== Rattus norvegicus AC095947.1, Chaperonin 10 [A0A8I6A3Z7] ==

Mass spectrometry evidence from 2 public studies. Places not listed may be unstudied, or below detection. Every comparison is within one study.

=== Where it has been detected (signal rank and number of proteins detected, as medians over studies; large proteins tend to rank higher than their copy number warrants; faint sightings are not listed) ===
* glomerulus  rank 49 of 6200 (1 study)
* bone marrow mesenchymal stromal cells  rank 55 of 7300 (1 study)
* kidney tubules  rank 58 of 5900 (1 study)